DUS2 (Dihydrouridine synthase 2) in Chlorocebus sabaeus

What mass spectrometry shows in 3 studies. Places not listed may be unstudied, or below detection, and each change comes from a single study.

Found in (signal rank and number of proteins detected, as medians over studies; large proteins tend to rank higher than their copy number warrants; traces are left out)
COS-7 cells	no. 2800 of 7900 (1 study)
Vero E6 cells	no. 2700 of 5100 (2 studies, 2300 to 3100)
Vero E6 cells (Chlorocebus sabaeus with Severe acute respiratory syndrome coronavirus 2)	no. 3100 of 5200 (2 studies, 2900 to 3300)